POLR2L, DNA-directed RNA polymerases I, II, and III subunit RPABC5, Sus scrofa

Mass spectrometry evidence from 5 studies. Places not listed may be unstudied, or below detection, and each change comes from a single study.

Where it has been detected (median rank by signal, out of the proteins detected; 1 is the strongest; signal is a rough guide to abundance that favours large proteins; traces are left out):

  granulosa cells	no. 1500 of 3100 (1 study)
  pancreatic ductal organoids	no. 2700 of 8300 (1 study)
  pancreas	no. 2800 of 6500 (2 studies, 2000 to 3600)
  peripheral blood mononuclear cells	no. 2000 of 2800 (1 study)